**Bos taurus PALM2 Paralemmin 2**

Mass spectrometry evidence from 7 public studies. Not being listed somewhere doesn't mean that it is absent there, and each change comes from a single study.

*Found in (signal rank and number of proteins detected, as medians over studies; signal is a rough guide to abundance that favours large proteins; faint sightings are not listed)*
• arcuate nucleus	no. 1300 of 4300 (1 study)
• corpus luteum	no. 920 of 1700 (1 study)
• endometrial epithelial cells	no. 1000 of 1700 (1 study)
• cumulus cells	no. 1400 of 2100 (1 study)
• myoblasts	no. 2600 of 4800 (1 study)

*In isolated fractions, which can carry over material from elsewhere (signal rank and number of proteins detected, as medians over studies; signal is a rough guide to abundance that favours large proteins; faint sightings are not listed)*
• lens cortex, insoluble fraction	no. 34 of 1200 (1 study)
• lens cortex, soluble fraction	no. 100 of 710 (1 study)
• heart, mitochondria	no. 950 of 3500 (1 study)

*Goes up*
• conventional differentiation medium vs undifferentiated myoblasts in myoblast medium — primary bovine myoblast lines derived from skeletal muscle and expanded in culture — 1.8x (n=2)

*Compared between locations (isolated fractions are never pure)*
• outer cortex region 1 vs outer cortex region 2 — insoluble fraction of lens cortex fiber cells from bovine lenses — 2.8x lower (n=4)
• outer cortex region 2 vs inner cortex — insoluble fraction of lens cortex fiber cells from bovine lenses — 2.2x higher (n=4)